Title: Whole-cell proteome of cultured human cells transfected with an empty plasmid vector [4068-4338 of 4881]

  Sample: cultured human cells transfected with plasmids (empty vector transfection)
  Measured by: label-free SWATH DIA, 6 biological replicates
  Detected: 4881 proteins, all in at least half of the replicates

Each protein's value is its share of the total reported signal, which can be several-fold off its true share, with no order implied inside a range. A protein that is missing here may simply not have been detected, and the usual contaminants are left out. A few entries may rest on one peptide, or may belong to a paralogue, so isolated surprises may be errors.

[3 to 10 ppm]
Symbol	Name
ABCB1	ATP-dependent translocase ABCB1
ABCB6	ATP-binding cassette sub-family B member 6
ABCC1	Multidrug resistance-associated protein 1
ACTR8	Actin-related protein 8
ADAP1	Arf-GAP with dual PH domain-containing protein 1
ADD2	Beta-adducin
AKAP11	A-kinase anchor protein 11
AKAP9	A-kinase anchor protein 9
ALDH3A1	Aldehyde dehydrogenase, dimeric NADP-preferring
ALG3	Dol-P-Man:Man(5)GlcNAc(2)-PP-Dol alpha-1,3-mannosyltransferase
ANKMY2	Ankyrin repeat and MYND domain-containing protein 2
ANLN	Anillin
AOC3	Amine oxidase [copper-containing] 3
AP4S1	AP-4 complex subunit sigma-1
ARFGEF2	Brefeldin A-inhibited guanine nucleotide-exchange protein 2
ARHGEF16	Rho guanine nucleotide exchange factor 16
ARIH2	E3 ubiquitin-protein ligase ARIH2
ARL2BP	ADP-ribosylation factor-like protein 2-binding protein
ASF1B	Histone chaperone ASF1B
ATF7IP	Activating transcription factor 7-interacting protein 1
ATG2A	Autophagy-related protein 2 homolog A
ATL2	Atlastin-2
ATP6V0C	V-type proton ATPase 16 kDa proteolipid subunit c
ATP6V1D	V-type proton ATPase subunit D
AZU1	Azurocidin
B3GNT3	N-acetyllactosaminide beta-1,3-N-acetylglucosaminyltransferase 3
BCL6	B-cell lymphoma 6 protein
BCOR	BCL-6 corepressor
BECN1	Beclin-1
BOD1L1	Biorientation of chromosomes in cell division protein 1-like 1
BORCS5	BLOC-1-related complex subunit 5
BRIP1	Fanconi anemia group J protein
BUD23	18S rRNA (guanine-N(7))-methyltransferase
C5orf24	UPF0461 protein C5orf24
CACUL1	CDK2-associated and cullin domain-containing protein 1
CAMK1D	Calcium/calmodulin-dependent protein kinase type 1D
CAMK2B	Calcium/calmodulin-dependent protein kinase type II subunit beta
CAMSAP1	Calmodulin-regulated spectrin-associated protein 1
CARHSP1	Calcium-regulated heat-stable protein 1
CASP6	Caspase-6
CCDC127	Coiled-coil domain-containing protein 127
CD14	Monocyte differentiation antigen CD14
CD163	Scavenger receptor cysteine-rich type 1 protein M130
CDC42BPB	Serine/threonine-protein kinase MRCK beta
CDK9	Cyclin-dependent kinase 9
CEP41	Centrosomal protein of 41 kDa
CEP85L	Centrosomal protein of 85 kDa-like
CETN3	Centrin-3
CHD8	Chromodomain-helicase-DNA-binding protein 8
CHMP2A	Charged multivesicular body protein 2a
CHPT1	Cholinephosphotransferase 1
CISD3	CDGSH iron-sulfur domain-containing protein 3, mitochondrial
CLIC6	Chloride intracellular channel protein 6
CLK2	Dual specificity protein kinase CLK2
CNNM3	Metal transporter CNNM3
CNOT11	CCR4-NOT transcription complex subunit 11
CNPY4	Protein canopy homolog 4
COL12A1	Collagen alpha-1(XII) chain
COMMD9	COMM domain-containing protein 9
CPSF4	Cleavage and polyadenylation specificity factor subunit 4
CRADD	Death domain-containing protein CRADD
CRP	C-reactive protein
CTU1	Cytoplasmic tRNA 2-thiolation protein 1
CXCL5	C-X-C motif chemokine 5
CYHR1_HUMAN	Cysteine and histidine-rich protein 1
CYP27A1	Sterol 26-hydroxylase, mitochondrial
CYP4F11	Cytochrome P450 4F11
DAAM1	Disheveled-associated activator of morphogenesis 1
DCP2	m7GpppN-mRNA hydrolase
DDX59	Probable ATP-dependent RNA helicase DDX59
DERL2	Derlin-2
DGKE	Diacylglycerol kinase epsilon
DHX37	Probable ATP-dependent RNA helicase DHX37
DIPK2A	Divergent protein kinase domain 2A
DNAJC12	DnaJ homolog subfamily C member 12
DNAJC17	DnaJ homolog subfamily C member 17
DNMT3A	DNA (cytosine-5)-methyltransferase 3A
DPP4	Dipeptidyl peptidase 4
DTWD1	tRNA-uridine aminocarboxypropyltransferase 1
DUSP23	Dual specificity protein phosphatase 23
EEF2K	Eukaryotic elongation factor 2 kinase
EFHD1	EF-hand domain-containing protein D1
EGFR	Epidermal growth factor receptor
EHBP1	EH domain-binding protein 1
EHD3	EH domain-containing protein 3
EIF1B	Eukaryotic translation initiation factor 1b
EP300	Histone acetyltransferase p300
EPB42	Protein 4.2
EPS8L2	Epidermal growth factor receptor kinase substrate 8-like protein 2
ERAP1	Endoplasmic reticulum aminopeptidase 1
ERC1	ELKS/Rab6-interacting/CAST family member 1
ERCC6L	DNA excision repair protein ERCC-6-like
ERGIC3	Endoplasmic reticulum-Golgi intermediate compartment protein 3
ERO1B	ERO1-like protein beta
ETFDH	Electron transfer flavoprotein-ubiquinone oxidoreductase, mitochondrial
F11	Coagulation factor XI
F8A1	40-kDa huntingtin-associated protein
FABP1	Fatty acid-binding protein, liver
FAM20B	Glycosaminoglycan xylosylkinase
FBXO3	F-box only protein 3
FCGBP	IgGFc-binding protein
FCN1	Ficolin-1
FKBP9	Peptidyl-prolyl cis-trans isomerase FKBP9
FMO4	Dimethylaniline monooxygenase [N-oxide-forming] 4
GDAP1	Ganglioside-induced differentiation-associated protein 1
GGCX	Vitamin K-dependent gamma-carboxylase
GOSR2	Golgi SNAP receptor complex member 2
GPATCH1	G patch domain-containing protein 1
GSKIP	GSK3B-interacting protein
GSN	Gelsolin
GTF2B	Transcription initiation factor IIB
GTPBP10	GTP-binding protein 10
GTSF1	Gametocyte-specific factor 1
HECTD3	E3 ubiquitin-protein ligase HECTD3
HELZ	Probable helicase with zinc finger domain
HPS3	BLOC-2 complex member HPS3
ICAM2	Intercellular adhesion molecule 2
IFIT3	Interferon-induced protein with tetratricopeptide repeats 3
IFT46	Intraflagellar transport protein 46 homolog
IMPACT	Protein IMPACT
INPPL1	Phosphatidylinositol 3,4,5-trisphosphate 5-phosphatase 2
INTS10	Integrator complex subunit 10
INTS15	Integrator complex subunit 15
IQGAP3	Ras GTPase-activating-like protein IQGAP3
IRF2BPL	Probable E3 ubiquitin-protein ligase IRF2BPL
ITLN1	Intelectin-1
JPH1	Junctophilin-1
KDM3A	Lysine-specific demethylase 3A
KDSR	3-ketodihydrosphingosine reductase
KIDINS220	Kinase D-interacting substrate of 220 kDa
KIF15	Kinesin-like protein KIF15
KNL1	Outer kinetochore KNL1 complex subunit KNL1
KRT7	Keratin, type II cytoskeletal 7
LAMA4	Laminin subunit alpha-4
LAMA5	Laminin subunit alpha-5
LENG8	Leukocyte receptor cluster member 8
LLGL2	LLGL scribble cell polarity complex component 2
LONP2	Lon protease homolog 2, peroxisomal
LPGAT1	Acyl-CoA:lysophosphatidylglycerol acyltransferase 1
LRCH2	Leucine-rich repeat and calponin homology domain-containing protein 2
LRCH3	DISP complex protein LRCH3
LRRC14	Leucine-rich repeat-containing protein 14
LSG1	Large subunit GTPase 1 homolog
LYZ	Lysozyme C
MAP3K20	Mitogen-activated protein kinase kinase kinase 20
MAPK9	Mitogen-activated protein kinase 9
MASTL	Serine/threonine-protein kinase greatwall
MBD1	Methyl-CpG-binding domain protein 1
MED14	Mediator of RNA polymerase II transcription subunit 14
MED16	Mediator of RNA polymerase II transcription subunit 16
MED23	Mediator of RNA polymerase II transcription subunit 23
MED25	Mediator of RNA polymerase II transcription subunit 25
MED6	Mediator of RNA polymerase II transcription subunit 6
MED8	Mediator of RNA polymerase II transcription subunit 8
MELK	Maternal embryonic leucine zipper kinase
METTL17	Ribosome assembly protein METTL17, mitochondrial
MFN2	Mitofusin-2
MMADHC	Cobalamin trafficking protein CblD
MRM1	rRNA methyltransferase 1, mitochondrial
MRPL51	Large ribosomal subunit protein mL51
MTCL2	Microtubule cross-linking factor 2
MTMR3	Phosphatidylinositol-3,5-bisphosphate 3-phosphatase MTMR3
MYH14	Myosin-14
MYO19	Unconventional myosin-XIX
MYO1A	Unconventional myosin-Ia
MZB1	Marginal zone B- and B1-cell-specific protein
NAA35	N-alpha-acetyltransferase 35, NatC auxiliary subunit
NAV1	Neuron navigator 1
NCCRP1	F-box only protein 50
NCF2	Neutrophil cytosol factor 2
NCS1	Neuronal calcium sensor 1
NDUFV3	NADH dehydrogenase [ubiquinone] flavoprotein 3, mitochondrial
NF1	Neurofibromin
NFAT5	Nuclear factor of activated T-cells 5
NHSL3	NHS-like protein 3
NME7	Nucleoside diphosphate kinase homolog 7
NOTCH2	Neurogenic locus notch homolog protein 2
NR3C2	Mineralocorticoid receptor
NSMCE3	Non-structural maintenance of chromosomes element 3 homolog
NUDT3	Diphosphoinositol polyphosphate phosphohydrolase 1
OPLAH	5-oxoprolinase
OSBPL2	Oxysterol-binding protein-related protein 2
P3H3	Prolyl 3-hydroxylase 3
PARVA	Alpha-parvin
PAXX	Protein PAXX
PDF	Peptide deformylase, mitochondrial
PHACTR4	Phosphatase and actin regulator 4
PHYH	Phytanoyl-CoA dioxygenase, peroxisomal
PIGR	Polymeric immunoglobulin receptor
PITHD1	PITH domain-containing protein 1
PKP1	Plakophilin-1
PLCB2	1-phosphatidylinositol 4,5-bisphosphate phosphodiesterase beta-2
POGLUT2	Protein O-glucosyltransferase 2
POLE2	DNA polymerase epsilon subunit 2
POP5	Ribonuclease P/MRP protein subunit POP5
PPP1R3D	Protein phosphatase 1 regulatory subunit 3D
PPP6R1	Serine/threonine-protein phosphatase 6 regulatory subunit 1
PRCC	Proline-rich protein PRCC
PRELP	Prolargin
PRKCD	Protein kinase C delta type
PRPS2	Ribose-phosphate pyrophosphokinase 2
PTK2B	Protein-tyrosine kinase 2-beta
PTP4A1	Protein tyrosine phosphatase type IVA 1
PTP4A2	Protein tyrosine phosphatase type IVA 2
PTPRA	Receptor-type tyrosine-protein phosphatase alpha
R3HDM4	R3H domain-containing protein 4
RAB31	Ras-related protein Rab-31
RAD51C	DNA repair protein RAD51 homolog 3
RAD9A	Cell cycle checkpoint control protein RAD9A
RAF1	RAF proto-oncogene serine/threonine-protein kinase
RALGAPA1	Ral GTPase-activating protein subunit alpha-1
RBM33	RNA-binding protein 33
RER1	Protein RER1
RPTOR	Regulatory-associated protein of mTOR
RRP36	Ribosomal RNA processing protein 36 homolog
RTTN	Rotatin
SAR1B	Small COPII coat GTPase SAR1B
SCAF11	Protein SCAF11
SCAP	Sterol regulatory element-binding protein cleavage-activating protein
SCARB1	Scavenger receptor class B member 1
SCFD2	Sec1 family domain-containing protein 2
SERPINB13	Serpin B13
SGF29	SAGA-associated factor 29
SGSM3	Small G protein signaling modulator 3
SHPRH	E3 ubiquitin-protein ligase SHPRH
SIL1	Nucleotide exchange factor SIL1
SIRT5	NAD-dependent protein deacylase sirtuin-5, mitochondrial
SLC1A4	Neutral amino acid transporter A
SLC25A26	Mitochondrial S-adenosylmethionine carrier protein
SLC26A2	Sulfate transporter
SMC5	Structural maintenance of chromosomes protein 5
SMG8	Nonsense-mediated mRNA decay factor SMG8
SNX24	Sorting nexin-24
SORT1	Sortilin
SPINT1	Kunitz-type protease inhibitor 1
SPPL2A	Signal peptide peptidase-like 2A
STAT5B	Signal transducer and activator of transcription 5B
STRIP1	Striatin-interacting protein 1
SUN1	SUN domain-containing protein 1
SURF2	Surfeit locus protein 2
TAOK1	Serine/threonine-protein kinase TAO1
TBC1D23	TBC1 domain family member 23
TCEAL1	Transcription elongation factor A protein-like 1
TDG	G/T mismatch-specific thymine DNA glycosylase
TIMM17A	Mitochondrial import inner membrane translocase subunit Tim17-A
TIMP1	Metalloproteinase inhibitor 1
TLE4	Transducin-like enhancer protein 4
TLK1	Serine/threonine-protein kinase tousled-like 1
TMEM126B	Complex I assembly factor TMEM126B, mitochondrial
TMEM160	Transmembrane protein 160
TOPBP1	DNA topoisomerase 2-binding protein 1
TRABD	TraB domain-containing protein
TRAPPC11	Trafficking protein particle complex subunit 11
TUBB2A	Tubulin beta-2A chain
UACA	Uveal autoantigen with coiled-coil domains and ankyrin repeats
UAP1L1	UDP-N-acetylhexosamine pyrophosphorylase-like protein 1
ULK3	Serine/threonine-protein kinase ULK3
UMOD	Uromodulin
UNC13D	Protein unc-13 homolog D
WDR48	WD repeat-containing protein 48
WDR83	WD repeat domain-containing protein 83
WFS1	Wolframin
WIPF2	WAS/WASL-interacting protein family member 2
XPO4	Exportin-4
YAP1	Transcriptional coactivator YAP1
YIPF3	Protein YIPF3
YJ005_HUMAN	Uncharacterized protein FLJ45252
YTHDF3	YTH domain-containing family protein 3
ZFC3H1	Zinc finger C3H1 domain-containing protein
ZNF24	Zinc finger protein 24
ZNF318	Zinc finger protein 318